== Oxylipins in kidney of sedentary adult male F344 rats ==

This page covers kidney tissue from adult male Fischer 344 rats kept sedentary as controls in an eight-week progressive treadmill training program. The control animals were handled on the same daily schedule but placed on a treadmill that did not move. Oxylipins, the oxygenated derivatives of polyunsaturated fatty acids, were purified from powdered kidney by solid-phase extraction and quantified with targeted LC-MS/MS in negative ion mode.

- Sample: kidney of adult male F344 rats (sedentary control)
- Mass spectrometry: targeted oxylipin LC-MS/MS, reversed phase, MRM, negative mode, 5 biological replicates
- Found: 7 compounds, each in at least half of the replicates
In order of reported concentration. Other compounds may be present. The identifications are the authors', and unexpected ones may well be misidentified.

- 13-HpODE
- 11,12-EpETrE
- 9-HETE
- 13-HODE
- 9-HODE
- 14,15-EpETrE
- 9,10-DiHOME

Cytochrome P450 epoxides of arachidonic acid, 11,12-EpETrE and 14,15-EpETrE, rank alongside linoleic acid metabolites such as 13-HpODE, 13-HODE, 9-HODE and 9,10-DiHOME. The high placing of the labile hydroperoxide 13-HpODE and of 9-HETE, which is largely a non-enzymatic oxidation product, may partly reflect oxidation after the tissue was collected.